Title: glnR Transcriptional regulatory protein GlnR, Streptomyces coelicolor

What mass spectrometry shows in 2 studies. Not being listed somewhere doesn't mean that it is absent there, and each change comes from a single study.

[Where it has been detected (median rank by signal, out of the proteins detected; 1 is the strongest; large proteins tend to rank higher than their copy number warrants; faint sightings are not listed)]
- cultured cells — rank 700 of 1900 (2 studies, 680 to 720)

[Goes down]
- strain 2H1A vs wild type — Streptomyces coelicolor colonies grown on SFM agar — 1.7× (n=3)
- strain 2H1I vs wild type — Streptomyces coelicolor colonies grown on SFM agar — 8.6× (n=3)
- strain 9H1A vs wild type — Streptomyces coelicolor colonies grown on SFM agar — 12× (n=3)